**BT_2817 Putative TonB-dependent receptor in Bacteroides thetaiotaomicron**

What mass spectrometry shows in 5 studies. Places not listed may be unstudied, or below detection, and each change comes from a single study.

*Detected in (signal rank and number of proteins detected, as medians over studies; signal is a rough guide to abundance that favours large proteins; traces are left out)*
  cultured cells; #570 of 2000 (3 studies, 540 to 680)
  cultured cells (Bacteroides thetaiotaomicron with Agathobacter rectalis); #770 of 2000 (1 study)

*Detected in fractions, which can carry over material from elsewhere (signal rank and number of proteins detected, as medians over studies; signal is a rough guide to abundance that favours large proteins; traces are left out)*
  cultured cells, membranes; #180 of 3200 (1 study)

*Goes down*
  Bacteroides thetaiotaomicron VPI-5482 cultures in minimal medium | egg-white protein vs glucose as sole carbon source | 1.8x (n=3)
  Bacteroides thetaiotaomicron VPI-5482 cultures in minimal medium | mucin vs glucose as sole carbon source | 1.8x (n=3)
  Bacteroides thetaiotaomicron VPI-5482 cultures in minimal medium | soy protein vs glucose as sole carbon source | 1.7x (n=3)
  outer membrane vesicles from cultures of Bacteroides thetaiotaomicron VPI-5482 | glucose-6-phosphate dehydrogenase (BT1221) deletion vs wild type | 7.6x (n=5)